**Sialate O-acetylesterase (SIAE) in Bos taurus**

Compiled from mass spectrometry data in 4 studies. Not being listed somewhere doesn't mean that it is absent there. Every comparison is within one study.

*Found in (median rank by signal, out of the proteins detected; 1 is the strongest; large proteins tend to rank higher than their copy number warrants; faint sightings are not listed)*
• sperm [rank 810 of 2100 (2 studies, 740 to 880)]
• kidney [rank 1900 of 5200 (1 study)]
• granulosa cells [rank 2700 of 4100 (1 study)]